Glycine max Large ribosomal subunit protein uL2 C-terminal domain-containing protein (LOC100527838)

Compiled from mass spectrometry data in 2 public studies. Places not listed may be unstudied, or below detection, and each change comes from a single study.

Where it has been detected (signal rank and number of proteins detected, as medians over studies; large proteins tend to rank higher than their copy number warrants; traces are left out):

  miso (microbial community with Glycine max) — #71 of 1200 (1 study)
  tofu — #140 of 1300 (1 study)
  tempeh (microbial community with Glycine max) — #200 of 1100 (1 study)
  leaf — #1500 of 7200 (1 study)